Mouse blastocysts after 2 days of mTOR inhibition compared with normal E4.5 embryos

Mouse blastocysts were pushed into a dormant, diapause-like state in vitro with the mTOR inhibitor RapaLink-1 and collected after 2 days, then compared with normal E4.5 embryos. mTOR is a central growth regulator; blocking it lowers protein synthesis and proliferation and allows embryos to pause development for weeks.

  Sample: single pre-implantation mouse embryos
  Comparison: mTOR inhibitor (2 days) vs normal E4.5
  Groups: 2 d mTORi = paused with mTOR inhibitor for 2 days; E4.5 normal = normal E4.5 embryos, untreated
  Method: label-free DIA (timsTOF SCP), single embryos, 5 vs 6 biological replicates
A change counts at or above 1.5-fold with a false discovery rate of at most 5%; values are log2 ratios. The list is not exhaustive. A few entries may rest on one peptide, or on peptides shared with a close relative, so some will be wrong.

Of 4538 proteins tested, 111 were higher and 78 lower in “2 d mTORi” than in “E4.5 normal”.

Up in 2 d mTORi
  Transmembrane protein 263 (Tmem263) — +2.1
  ATP synthase F(0) complex subunit g, mitochondrial (Atp5mg) — +2.1
  Matrilin-2 (Matn2) — +2.1
  Programmed cell death protein 4 (Pdcd4) — +1.9
  Alcohol dehydrogenase 1 (Adh1) — +1.9
  Core histone macro-H2A.1 (Macroh2a1) — +1.8
  Histone H4 (H4c1) — +1.6
  Small ribosomal subunit protein eS24 (Rps24) — +1.6
  Histone H1.2 (H1-2) — +1.6
  COMM domain-containing protein 1 (Commd1) — +1.5
  Small nuclear ribonucleoprotein Sm D2 (Snrpd2) — +1.4
  ATP synthase F(0) complex subunit j, mitochondrial (Atp5mj) — +1.4
  Perilipin-3 (Plin3) — +1.4
  Histone H1.4 (H1-4) — +1.4
  Histone H2B type 1-F/J/L (H2bc7/H2bc9/H2bc4/…) — +1.4
  Glutathione S-transferase Mu 1 (Gstm1) — +1.3
  Non-selective voltage-gated ion channel VDAC3 (Vdac3) — +1.3
  Putative protein-lysine deacylase ABHD14B (Abhd14b) — +1.3
  Large ribosomal subunit protein uL15 (Rpl27a) — +1.3
  Small ribosomal subunit protein uS19 (Rps15) — +1.3
  ATP synthase F(0) complex subunit f, mitochondrial (Atp5mf) — +1.3
  Large ribosomal subunit protein uL29 (Rpl35) — +1.3
  Small ribosomal subunit protein eS26 (Rps26) — +1.3
  Cytochrome b-c1 complex subunit 8 (Uqcrq) — +1.3
  von Willebrand factor A domain-containing protein 5A (Vwa5a) — +1.3
  N-acetylneuraminate lyase (Npl) — +1.2
  Large ribosomal subunit protein eL39 (Rpl39) — +1.2
  Gamma-enolase (Eno2) — +1.2
  Adenylosuccinate synthetase isozyme 1 (Adss1) — +1.2
  Thymosin beta-4 (Tmsb4x) — +1.1
  Glutathione S-transferase Mu 2 (Gstm2) — +1.1
  Putative helicase MOV-10 (Mov10) — +1.1
  Glutathione S-transferase kappa 1 (Gstk1) — +1.1
  Latexin (Lxn) — +1.1
  Secernin-2 (Scrn2) — +1.1
  Ras GTPase-activating-like protein IQGAP1 (Iqgap1) — +1.1
  Phospholipid-transporting ATPase ABCA3 (Abca3) — +1.1
  Histone H1.1 (H1-1) — +1.0
  Small ribosomal subunit protein uS13 (Rps18) — +1.0
  V-type proton ATPase subunit D (Atp6v1d) — +1.0
  Methylglutaconyl-CoA hydratase, mitochondrial (Auh) — +1.0
  H1 histone family, member X (H1f10) — +1.0
  Ras-related protein Rab-25 (Rab25) — +1.0
  Epithelial cell transforming sequence 2 oncogene-like (Ect2l) — +1.0
  Large ribosomal subunit protein uL13 (Rpl13a) — +1.0
  Actin, alpha skeletal muscle (Acta1) — +0.9
  Large ribosomal subunit protein eL22 (Rpl22) — +0.9
  N-acetylgalactosamine kinase (Galk2) — +0.9
  Small ribosomal subunit protein uS8 (Rps15a) — +0.9
  Double zinc ribbon and ankyrin repeat-containing protein 1 (Dzank1) — +0.9
  Galectin-1 (Lgals1) — +0.9
  Large ribosomal subunit protein eL15 (Rpl15) — +0.9
  Homeobox protein CDX-2 (Cdx2) — +0.9
  Large ribosomal subunit protein eL24 (Rpl24) — +0.9
  Large ribosomal subunit protein uL22 (Rpl17) — +0.9
  Echinoderm microtubule-associated protein-like 4 (Eml4) — +0.9
  Small ribosomal subunit protein uS15 (Rps13) — +0.8
  Large ribosomal subunit protein eL27 (Rpl27) — +0.8
  4-aminobutyrate aminotransferase, mitochondrial (Abat) — +0.8
  Hexokinase-2 (Hk2) — +0.8
  START domain-containing protein 10 (Stard10) — +0.8
  Histone H1.5 (H1-5) — +0.8
  Protein NDRG1 (Ndrg1) — +0.8
  WW domain-binding protein 2 (Wbp2) — +0.8
  Glutathione S-transferase Mu 5 (Gstm5) — +0.8
  Small ribosomal subunit protein eS8 (Rps8) — +0.8
  Isocitrate dehydrogenase [NADP], mitochondrial (Idh2) — +0.8
  Dehydrogenase/reductase SDR family member 11 (Dhrs11) — +0.8
  Histone deacetylase 3 (Hdac3) — +0.8
  Peroxisomal carnitine O-octanoyltransferase (Crot) — +0.8
  Small ribosomal subunit protein eS6 (Rps6) — +0.8
  Trafficking protein particle complex subunit 1 (Trappc1) — +0.8
  DNA replication licensing factor MCM5 (Mcm5) — +0.8
  Mitochondrial adenyl nucleotide antiporter SLC25A24 (Slc25a24) — +0.7
  Glycogen phosphorylase, brain form (Pygb) — +0.7
  Large ribosomal subunit protein uL4 (Rpl4) — +0.7
  Small ribosomal subunit protein uS5 (Rps2) — +0.7
  RNA-binding protein 47 (Rbm47) — +0.7
  Large ribosomal subunit protein eL30 (Rpl30) — +0.7
  ADP/ATP translocase 1 (Slc25a4) — +0.7
  Large ribosomal subunit protein uL30 (Rpl7) — +0.7
  H/ACA ribonucleoprotein complex subunit DKC1 (Dkc1) — +0.7
  Isocitrate dehydrogenase [NADP] cytoplasmic (Idh1) — +0.7
  H/ACA ribonucleoprotein complex subunit 1 (Gar1) — +0.7
  Major vault protein (Mvp) — +0.7
  Aflatoxin B1 aldehyde reductase member 2 (Akr7a2) — +0.7
  NADH dehydrogenase [ubiquinone] 1 alpha subcomplex subunit 6 (Ndufa6) — +0.7
  UDP-N-acetylhexosamine pyrophosphorylase-like protein 1 (Uap1l1) — +0.7
  Microtubule-associated protein 1S (Map1s) — +0.7
  Succinate dehydrogenase [ubiquinone] iron-sulfur subunit, mitochondrial (Sdhb) — +0.7
  V-type proton ATPase subunit d 1 (Atp6v0d1) — +0.7
  Large ribosomal subunit protein uL1 (Rpl10a) — +0.7
  Chloride intracellular channel protein 1 (Clic1) — +0.7
  Small ribosomal subunit protein uS4 (Rps9) — +0.7
  Fatty acid-binding protein, heart (Fabp3) — +0.7
  Lupus La protein homolog (Ssb) — +0.6
  Small nuclear ribonucleoprotein Sm D3 (Snrpd3) — +0.6
  Annexin A11 (Anxa11) — +0.6
  Aspartyl aminopeptidase (Dnpep) — +0.6
  ATP synthase F(1) complex subunit gamma, mitochondrial (Atp5f1c) — +0.6
  FH1/FH2 domain-containing protein 1 (Fhod1) — +0.6
  Moesin (Msn) — +0.6
  Medium-chain specific acyl-CoA dehydrogenase, mitochondrial (Acadm) — +0.6
  Phosphopentomutase (Pgm2) — +0.6
  Ribose-phosphate pyrophosphokinase 1 (Prps1) — +0.6
  Metastasis-associated protein MTA2 (Mta2) — +0.6
  Histone H1.0 (H1-0) — +0.6
  Deoxyribose-phosphate aldolase (Dera) — +0.6
  S-formylglutathione hydrolase (Esd) — +0.6
  Large ribosomal subunit protein uL2 (Rpl8) — +0.6
  Cyclin-dependent kinase 4 (Cdk4) — +0.6

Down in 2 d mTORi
  Transferrin receptor protein 1 (Tfrc) — -2.1
  Bifunctional methylenetetrahydrofolate dehydrogenase/cyclohydrolase, mitochondrial (Mthfd2) — -1.9
  Filamin-C (Flnc) — -1.9
  H-2 class I histocompatibility antigen, D-B alpha chain (H2-D1) — -1.7
  Inner centromere protein (Incenp) — -1.6
  Left-right determination factor 2 (Lefty2/Lefty1) — -1.5
  DNA (cytosine-5)-methyltransferase 3B (Dnmt3b) — -1.5
  Anillin (Anln) — -1.4
  Receptor expression-enhancing protein 6 (Reep6) — -1.4
  Ubiquitin-conjugating enzyme E2 E1 (Ube2e1/Ube2e3/Ube2e2) — -1.4
  Transforming acidic coiled-coil-containing protein 3 (Tacc3) — -1.3
  Targeting protein for Xklp2 (Tpx2) — -1.2
  Protein diaphanous homolog 3 (Diaph3) — -1.2
  Pyrroline-5-carboxylate reductase 1, mitochondrial (Pycr1) — -1.2
  Collagen alpha-1(IV) chain (Col4a1) — -1.2
  Nexilin (Nexn) — -1.1
  N-acetylated-alpha-linked acidic dipeptidase 2 (Naalad2) — -1.1
  Cytochrome c oxidase subunit 7A2-like, mitochondrial (Cox7a2l) — -1.0
  Methionine synthase reductase (Mtrr) — -1.0
  Kinesin-like protein KIF11 (Kif11) — -1.0
  Phosphoserine aminotransferase (Psat1) — -1.0
  G2/mitotic-specific cyclin-B1 (Ccnb1) — -1.0
  Phosphomannomutase 1 (Pmm1) — -1.0
  Inositol oxygenase (Miox) — -0.9
  Inositol-3-phosphate synthase 1 (Isyna1) — -0.9
  Branched-chain-amino-acid aminotransferase, cytosolic (Bcat1) — -0.9
  Zinc finger CCCH-type antiviral protein 1 (Zc3hav1) — -0.9
  Phosphoserine phosphatase (Psph) — -0.9
  Ubiquitin carboxyl-terminal hydrolase 9X (Usp9x) — -0.9
  Cytosolic acyl coenzyme A thioester hydrolase (Acot7) — -0.9
  GRB2-associated-binding protein 1 (Gab1) — -0.9
  Betaine--homocysteine S-methyltransferase 1 (Bhmt) — -0.9
  Uridine-cytidine kinase 2 (Uck2) — -0.8
  Threonylcarbamoyladenosine tRNA methylthiotransferase (Cdkal1) — -0.8
  Protein PRRC2B (Prrc2b) — -0.8
  Peptidyl-prolyl cis-trans isomerase (Pin1rt1) — -0.8
  Oligoribonuclease, mitochondrial (Rexo2) — -0.8
  Cytosolic Fe-S cluster assembly factor NUBP2 (Nubp2) — -0.8
  Ribonucleoside-diphosphate reductase subunit M2 (Rrm2) — -0.8
  Alkaline phosphatase, germ cell type (Alpg) — -0.8
  Cyclin-dependent kinase 1 (Cdk1) — -0.8
  Dimethylglycine dehydrogenase, mitochondrial (Dmgdh) — -0.8
  Mediator of RNA polymerase II transcription subunit 25 (Med25) — -0.8
  Ubiquinone biosynthesis protein COQ9, mitochondrial (Coq9) — -0.8
  Elongation factor 1-beta (Eef1b) — -0.8
  tRNA (guanine(37)-N(1))-methyltransferase (Trmt5) — -0.8
  Cold shock domain-containing protein E1 (Csde1) — -0.7
  Mediator of RNA polymerase II transcription subunit 20 (Med20) — -0.7
  Mitochondrial disaggregase (Clpb) — -0.7
  Delta-1-pyrroline-5-carboxylate synthase (Aldh18a1) — -0.7
  Endonuclease G, mitochondrial (Endog) — -0.7
  Importin subunit alpha-1 (Kpna2) — -0.7
  Acetyl-CoA carboxylase 1 (Acaca) — -0.7
  Histone chaperone ASF1A (Asf1a/Asf1b) — -0.7
  ESF1 homolog (Esf1) — -0.7
  Mitotic spindle assembly checkpoint protein MAD2A (Mad2l1) — -0.7
  10 kDa heat shock protein, mitochondrial (Hspe1) — -0.7
  Stress-70 protein, mitochondrial (Hspa9) — -0.7
  DNA replication complex GINS protein SLD5 (Gins4) — -0.7
  Tubulin beta-3 chain (Tubb3) — -0.7
  Protein SDA1 homolog (Sdad1) — -0.7
  DNA-binding protein SATB1 (Satb1) — -0.7
  U6 snRNA-associated Sm-like protein LSm7 (Lsm7) — -0.7
  Transmembrane emp24 domain-containing protein 5 (Tmed5) — -0.6
  Iron-sulfur cluster co-chaperone protein HscB (Hscb) — -0.6
  FMR1-interacting protein NUFIP2 (Nufip2) — -0.6
  Heat shock protein 105 kDa (Hsph1) — -0.6
  DnaJ homolog subfamily A member 1 (Dnaja1) — -0.6
  Ataxin-2-like protein (Atxn2l) — -0.6
  DNA-directed RNA polymerases I and III subunit RPAC1 (Polr1c) — -0.6
  Translationally-controlled tumor protein (Tpt1) — -0.6
  Protein LSM12 (Lsm12) — -0.6
  Pantetheinase (Vnn1) — -0.6
  Mitochondrial import inner membrane translocase subunit Tim9 (Timm9) — -0.6
  Protein HGH1 homolog (Hgh1) — -0.6
  MAPK regulated corepressor interacting protein 2 (Mcrip2) — -0.6
  Guanine deaminase (Gda) — -0.6
  Caprin-1 (Caprin1) — -0.6

Mitotic and spindle proteins (Incenp, Tpx2, Kif11, cyclin B1, anillin, MAD2) are lower in paused embryos, consistent with arrested proliferation, as are the transferrin receptor and the serine and one-carbon enzymes Psat1, Psph and Mthfd2. Linker and core histones and several small ribosomal proteins are relatively higher. The paused embryos are also older and were cultured in vitro, so some differences may reflect time and culture as well as mTOR inhibition.